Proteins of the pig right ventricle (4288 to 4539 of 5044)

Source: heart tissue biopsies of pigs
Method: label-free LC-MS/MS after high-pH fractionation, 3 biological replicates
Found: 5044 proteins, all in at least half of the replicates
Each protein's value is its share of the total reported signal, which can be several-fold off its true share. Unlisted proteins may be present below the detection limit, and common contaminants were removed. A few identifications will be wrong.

SSU72, SSU72 RNA polymerase II CTD phosphatase homolog (S. cerevisiae)  3.1 ppm
SCAPER, S-phase cyclin A-associated protein in the ER  3.1 ppm
INPP5D, inositol polyphosphate-5-phosphatase, 145kDa  3.1 ppm
TAF4, TAF4 RNA polymerase II, TATA box binding protein (TBP)-associated factor, 135kDa  3.1 ppm
SS18, synovial sarcoma translocation, chromosome 18  3.1 ppm
ENSSSCG00000021269  3.1 ppm
CNOT2, CCR4-NOT transcription complex, subunit 2  3.1 ppm
ENSSSCG00000016984, NK2 homeobox 5  3.1 ppm
GNA14, Sus scrofa guanine nucleotide binding protein (G protein), alpha 14 (GNA14), mRNA.  3.1 ppm
PHKA2, phosphorylase kinase, alpha 2 (liver)  3.1 ppm
RANBP9, RAN binding protein 9  3.1 ppm
TEX2, testis expressed 2  3.1 ppm
ERLIN1, Sus scrofa ER lipid raft associated 1 (ERLIN1), mRNA.  3.1 ppm
ZFPL1, zinc finger protein-like 1  3.1 ppm
DNM1, dynamin 1  3.1 ppm
ENSSSCG00000026810  3.1 ppm
GAMT, guanidinoacetate N-methyltransferase  3.1 ppm
TMEM141, transmembrane protein 141  3.1 ppm
C10orf76, chromosome 10 open reading frame 76  3.1 ppm
GRIP2, glutamate receptor interacting protein 2  3.1 ppm
GCOM1, polymerase (RNA) II (DNA directed) polypeptide M  3 ppm
MTSS1L, metastasis suppressor 1-like  3 ppm
PPP1R9B, protein phosphatase 1, regulatory subunit 9B  3 ppm
PON1, Sus scrofa paraoxonase 1 (PON1), mRNA.  3 ppm
TDRKH, tudor and KH domain containing  3 ppm
RECQL, RecQ helicase-like  3 ppm
SPATA5L1, spermatogenesis associated 5-like 1  3 ppm
FBXL4, Sus scrofa F-box and leucine-rich repeat protein 4 (FBXL4), mRNA.  3 ppm
C8orf33, chromosome 8 open reading frame 33  3 ppm
PARD3  3 ppm
SMARCB1, SWI/SNF related, matrix associated, actin dependent regulator of chromatin, subfamily b, member 1  3 ppm
ENSSSCG00000012839, Uncharacterized protein  3 ppm
MCC, Uncharacterized protein  3 ppm
NDC1, NDC1 transmembrane nucleoporin  3 ppm
MBD3, methyl-CpG binding domain protein 3  3 ppm
PRKN, Sus scrofa parkinson protein 2, E3 ubiquitin protein ligase (parkin) (PARK2), mRNA.  3 ppm
SNX17, sorting nexin 17  3 ppm
CD63, CD63 molecule  3 ppm
AP3S2, adaptor-related protein complex 3, sigma 2 subunit  3 ppm
ENSSSCG00000021553, catenin, beta like 1  3 ppm
PLEK, Pleckstrin  3 ppm
TMED5, transmembrane emp24 protein transport domain containing 5  3 ppm
VRK1, vaccinia related kinase 1  3 ppm
SYNC, syncoilin, intermediate filament protein  3 ppm
NFYA, Uncharacterized protein  3 ppm
KIAA1468  3 ppm
CELF1, CUGBP, Elav-like family member 1  3 ppm
WDR45B, Sus scrofa WDR45-like (WDR45L), mRNA.  2.9 ppm
ENSSSCG00000027126, Uncharacterized protein  2.9 ppm
F5, coagulation factor V (proaccelerin, labile factor)  2.9 ppm
ENSSSCG00000030353, nudE neurodevelopment protein 1  2.9 ppm
FGFR1OP2, FGFR1 oncogene partner 2  2.9 ppm
ENSSSCG00000025591  2.9 ppm
DPF3, Uncharacterized protein  2.9 ppm
NEK3, NIMA-related kinase 3  2.9 ppm
MPP5, membrane protein, palmitoylated 5 (MAGUK p55 subfamily member 5)  2.9 ppm
PIH1D1, PIH1 domain containing 1  2.9 ppm
ENSSSCG00000029301, transcription elongation factor A (SII), 3  2.9 ppm
ENSSSCG00000021725  2.9 ppm
SESN1, sestrin 1  2.9 ppm
RRP12, ribosomal RNA processing 12 homolog (S. cerevisiae)  2.9 ppm
WDR73, WD repeat domain 73  2.9 ppm
ENSSSCG00000027905  2.9 ppm
ENSSSCG00000029075, Uncharacterized protein  2.9 ppm
DNAJB12, DnaJ (Hsp40) homolog, subfamily B, member 12  2.9 ppm
COG7, component of oligomeric golgi complex 7  2.9 ppm
GRN, Sus scrofa granulin (GRN), mRNA.  2.9 ppm
C5H12orf45, chromosome 12 open reading frame 45  2.9 ppm
UBE2G1, ubiquitin-conjugating enzyme E2G 1  2.9 ppm
TRMT5, tRNA methyltransferase 5  2.9 ppm
ENSSSCG00000028357, Uncharacterized protein  2.9 ppm
MLF2, Uncharacterized protein  2.9 ppm
ENSSSCG00000008588, FK506 binding protein 1B, 12.6 kDa  2.9 ppm
WDR47, WD repeat domain 47  2.9 ppm
DHX58, DEXH (Asp-Glu-X-His) box polypeptide 58  2.9 ppm
CDIPT, Sus scrofa CDP-diacylglycerol--inositol 3-phosphatidyltransferase (CDIPT), mRNA.  2.9 ppm
RRS1, RRS1 ribosome biogenesis regulator homolog (S. cerevisiae)  2.9 ppm
METTL17, methyltransferase like 17  2.9 ppm
ATG2B, Sus scrofa ATG2 autophagy related 2 homolog B (S. cerevisiae) (ATG2B), mRNA.  2.9 ppm
NCBP3, chromosome 17 open reading frame 85  2.9 ppm
ENSSSCG00000004224, HD domain containing 2  2.9 ppm
LUC7L, LUC7-like (S. cerevisiae)  2.8 ppm
ABCD3, Sus scrofa ATP-binding cassette, sub-family D (ALD), member 3 (ABCD3), mRNA.  2.8 ppm
ATXN1, ataxin 1  2.8 ppm
TMEM41B, Uncharacterized protein  2.8 ppm
ERAL1  2.8 ppm
ENSSSCG00000023047, Uncharacterized protein  2.8 ppm
NCBP1  2.8 ppm
PRKCE, protein kinase C, epsilon  2.8 ppm
EXOSC9, exosome component 9  2.8 ppm
MSTO1, Uncharacterized protein  2.8 ppm
PTCD2, pentatricopeptide repeat domain 2  2.8 ppm
ENSSSCG00000029729, Uncharacterized protein  2.8 ppm
ABL1, ABL proto-oncogene 1, non-receptor tyrosine kinase  2.8 ppm
ZNF148, Uncharacterized protein  2.8 ppm
ENSSSCG00000025899, Uncharacterized protein  2.8 ppm
KLHDC4, kelch domain containing 4  2.8 ppm
GSTA4, glutathione S-transferase alpha 4  2.8 ppm
ENSSSCG00000005574, Uncharacterized protein  2.8 ppm
ENSSSCG00000023835, Uncharacterized protein  2.8 ppm
NUDT13, nudix (nucleoside diphosphate linked moiety X)-type motif 13  2.8 ppm
ENSSSCG00000024952, Uncharacterized protein  2.8 ppm
EVL, Enah/Vasp-like  2.8 ppm
MOCS1, molybdenum cofactor synthesis 1  2.8 ppm
C2CD2L, C2CD2-like  2.8 ppm
ATP1A3, ATPase, Na+/K+ transporting, alpha 3 polypeptide  2.8 ppm
RNF185, ring finger protein 185  2.8 ppm
SP1, Sp1 transcription factor  2.8 ppm
ENSSSCG00000026347, Uncharacterized protein  2.8 ppm
CD45, Uncharacterized protein  2.8 ppm
VPS53, vacuolar protein sorting 53 homolog (S. cerevisiae)  2.8 ppm
RP2, retinitis pigmentosa 2 (X-linked recessive)  2.8 ppm
ENSSSCG00000002758, peptide deformylase (mitochondrial)  2.8 ppm
C6H16orf80, cilia and flagella associated protein 20  2.8 ppm
AKAP6, Uncharacterized protein  2.8 ppm
ULK3, unc-51 like kinase 3  2.8 ppm
ENSSSCG00000002505, poly(A) polymerase alpha  2.8 ppm
PHF11, PHD finger protein 11  2.8 ppm
JAM3, junctional adhesion molecule 3  2.8 ppm
ENSSSCG00000016757, Uncharacterized protein  2.8 ppm
SNUPN, snurportin 1  2.8 ppm
CXorf38, chromosome X open reading frame 38  2.7 ppm
PIK3C3, phosphatidylinositol 3-kinase, catalytic subunit type 3  2.7 ppm
ENSSSCG00000027687  2.7 ppm
ADAMTSL4, ADAMTS-like 4  2.7 ppm
YIPF5, protein YIPF5  2.7 ppm
SLC44A1, solute carrier family 44 (choline transporter), member 1  2.7 ppm
SULT1C4, sulfotransferase family, cytosolic, 1C, member 4  2.7 ppm
ZNF787, zinc finger protein 787  2.7 ppm
ENSSSCG00000017639, suppressor of Ty 4 homolog 1 (S. cerevisiae)  2.7 ppm
SFXN1, Sideroflexin-1  2.7 ppm
NCOR1, Uncharacterized protein  2.7 ppm
RBM38, Sus scrofa RNA binding motif protein 38 (RBM38), mRNA.  2.7 ppm
LYSMD1, LysM, putative peptidoglycan-binding, domain containing 1  2.7 ppm
MYCBP2, MYC binding protein 2, E3 ubiquitin protein ligase  2.7 ppm
CTTNBP2NL, CTTNBP2 N-terminal like  2.7 ppm
ENSSSCG00000002875, programmed cell death 2-like  2.7 ppm
NPY, Pro-neuropeptide Y Neuropeptide Y C-flanking peptide of NPY  2.7 ppm
ENSSSCG00000005241, Uncharacterized protein  2.7 ppm
SLC3A2, Uncharacterized protein  2.7 ppm
ENSSSCG00000011924, GTP-binding protein 8 (putative)  2.7 ppm
DAB2IP, DAB2 interacting protein  2.7 ppm
NOP2, NOP2 nucleolar protein  2.7 ppm
WDR20, WD repeat domain 20  2.7 ppm
ENSSSCG00000027897  2.7 ppm
SPART, Uncharacterized protein  2.7 ppm
MPZL1, myelin protein zero-like 1  2.7 ppm
CPSF1, cleavage and polyadenylation specific factor 1, 160kDa  2.7 ppm
ENSSSCG00000005982, WDYHV motif containing 1  2.7 ppm
CAPN7, Sus scrofa calpain 7 (CAPN7), mRNA.  2.7 ppm
ENSSSCG00000021660, RAB31, member RAS oncogene family  2.7 ppm
MIOS, Sus scrofa missing oocyte, meiosis regulator, homolog (Drosophila) (MIOS), mRNA.  2.7 ppm
VEZF1, Uncharacterized protein  2.7 ppm
ENSSSCG00000024391, ER membrane protein complex subunit 10  2.7 ppm
ENSSSCG00000028041, CREB regulated transcription coactivator 3  2.7 ppm
ENSSSCG00000010192, RAB4A, member RAS oncogene family  2.7 ppm
ANTXR2, anthrax toxin receptor 2  2.7 ppm
ENSSSCG00000007251, COMM domain containing 7  2.7 ppm
APBB2, amyloid beta (A4) precursor protein-binding, family B, member 2  2.6 ppm
CHM, choroideremia (Rab escort protein 1)  2.6 ppm
SMG9, SMG9 nonsense mediated mRNA decay factor  2.6 ppm
TRIM3, tripartite motif containing 3  2.6 ppm
MFF  2.6 ppm
SRGAP2  2.6 ppm
ELMO2, engulfment and cell motility 2  2.6 ppm
ATXN3, Sus scrofa ataxin 3 (ATXN3), mRNA.  2.6 ppm
RNASET2, Uncharacterized protein  2.6 ppm
ENSSSCG00000014135, X-ray repair complementing defective repair in Chinese hamster cells 4  2.6 ppm
MCM2, minichromosome maintenance complex component 2  2.6 ppm
SMOC1, Uncharacterized protein  2.6 ppm
ENSSSCG00000001675, Uncharacterized protein  2.6 ppm
MPPED2, metallophosphoesterase domain containing 2  2.6 ppm
PEX3, peroxisomal biogenesis factor 3  2.6 ppm
ENSSSCG00000013369  2.6 ppm
ARID4B, AT rich interactive domain 4B (RBP1-like)  2.6 ppm
RANBP10, Uncharacterized protein  2.6 ppm
PLIN5, perilipin 5  2.6 ppm
NEO1, neogenin 1  2.6 ppm
NEURL2, neuralized E3 ubiquitin protein ligase 2  2.6 ppm
STX2, syntaxin 2  2.6 ppm
DHX36, Uncharacterized protein  2.6 ppm
ENSSSCG00000026298, Uncharacterized protein  2.6 ppm
PLPP7, phosphatidic acid phosphatase type 2 domain containing 3  2.6 ppm
RABGAP1L, Uncharacterized protein  2.6 ppm
CYP20A1, cytochrome P450, family 20, subfamily A, polypeptide 1  2.6 ppm
PEX5, peroxisomal biogenesis factor 5  2.6 ppm
PHYKPL, 5-phosphohydroxy-L-lysine phospho-lyase  2.6 ppm
IGHMBP2, immunoglobulin mu binding protein 2  2.6 ppm
ENSSSCG00000026340, Uncharacterized protein  2.5 ppm
ARHGEF40, Rho guanine nucleotide exchange factor (GEF) 40  2.5 ppm
RPRD1A, regulation of nuclear pre-mRNA domain containing 1A  2.5 ppm
SBF1, SET binding factor 1  2.5 ppm
MCM3, minichromosome maintenance complex component 3  2.5 ppm
MCM5, Uncharacterized protein  2.5 ppm
CEP170, Uncharacterized protein  2.5 ppm
WDR12, WD repeat domain 12  2.5 ppm
PRCC, papillary renal cell carcinoma (translocation-associated)  2.5 ppm
INIP, INTS3 and NABP interacting protein  2.5 ppm
GPKOW, G patch domain and KOW motifs  2.5 ppm
ALG11, ALG11, alpha-1,2-mannosyltransferase  2.5 ppm
SF3B3, Uncharacterized protein  2.5 ppm
NAA25, N(alpha)-acetyltransferase 25, NatB auxiliary subunit  2.5 ppm
GUCY1A2, guanylate cyclase 1, soluble, alpha 2  2.5 ppm
ZFX, Zinc finger X-chromosomal protein  2.5 ppm
PAAF1, proteasomal ATPase-associated factor 1  2.5 ppm
PPP4R3A, SMEK homolog 1, suppressor of mek1 (Dictyostelium)  2.5 ppm
MASP1, Sus scrofa mannan-binding lectin serine peptidase 1 (C4/C2 activating component of Ra-reactive factor) (MASP1), mRNA.  2.5 ppm
GLYCTK, glycerate kinase  2.5 ppm
TMF1, TATA element modulatory factor 1  2.5 ppm
NUDT14, Uncharacterized protein  2.5 ppm
ATXN10, Uncharacterized protein  2.5 ppm
ERBB2, v-erb-b2 avian erythroblastic leukemia viral oncogene homolog 2  2.5 ppm
RMND1, required for meiotic nuclear division 1 homolog (S. cerevisiae)  2.5 ppm
IQSEC1, IQ motif and Sec7 domain 1  2.5 ppm
CDKN2C, cyclin-dependent kinase inhibitor 2C (p18, inhibits CDK4)  2.4 ppm
FAM120B, Uncharacterized protein  2.4 ppm
PPP1R10, Serine/threonine-protein phosphatase 1 regulatory subunit 10  2.4 ppm
ENSSSCG00000021699, Uncharacterized protein  2.4 ppm
GPAT4, Sus scrofa 1-acylglycerol-3-phosphate O-acyltransferase 6 (lysophosphatidic acid acyltransferase, zeta) (AGPAT6), mRNA.  2.4 ppm
HECTD4, Uncharacterized protein  2.4 ppm
RAPGEF1, Rap guanine nucleotide exchange factor (GEF) 1  2.4 ppm
ENSSSCG00000020843, MAP/microtubule affinity-regulating kinase 1  2.4 ppm
ENSSSCG00000013908, chromosome 19 open reading frame 60  2.4 ppm
ENSSSCG00000016953, erbb2 interacting protein  2.4 ppm
CD2AP, CD2-associated protein  2.4 ppm
DOCK11, Uncharacterized protein  2.4 ppm
NCSTN, nicastrin  2.4 ppm
PM20D2, peptidase M20 domain containing 2  2.4 ppm
ENSSSCG00000026876, abhydrolase domain containing 12  2.4 ppm
ZNF384, zinc finger protein 384  2.4 ppm
OGFOD2, 2-oxoglutarate and iron-dependent oxygenase domain containing 2  2.4 ppm
ENSSSCG00000029089, Uncharacterized protein  2.4 ppm
CORO6, Uncharacterized protein  2.4 ppm
CMYA5, Sus scrofa cardiomyopathy associated 5 (CMYA5), mRNA.  2.4 ppm
RNF5, Sus scrofa ring finger protein 5 (RNF5), mRNA.  2.4 ppm
UNK, unkempt family zinc finger  2.4 ppm
ENSSSCG00000026314, Uncharacterized protein  2.4 ppm
PWP1, PWP1 homolog (S. cerevisiae)  2.4 ppm
ENSSSCG00000009052, Uncharacterized protein  2.4 ppm
MLST8, MTOR associated protein, LST8 homolog (S. cerevisiae)  2.4 ppm
RSRC2, arginine/serine-rich coiled-coil 2  2.4 ppm
ENSSSCG00000023954, Uncharacterized protein  2.4 ppm
ITGAM, integrin, alpha M (complement component 3 receptor 3 subunit)  2.4 ppm
CAMK2A, Uncharacterized protein  2.4 ppm
PAQR9, progestin and adipoQ receptor family member IX  2.4 ppm
TRMT10A  2.4 ppm
ENSSSCG00000016996  2.4 ppm
CPEB3, cytoplasmic polyadenylation element binding protein 3  2.4 ppm
L1CAM, L1 cell adhesion molecule  2.4 ppm
ENSSSCG00000022579, Uncharacterized protein  2.4 ppm
DTX3L, deltex 3 like, E3 ubiquitin ligase  2.4 ppm
ENSSSCG00000022262  2.4 ppm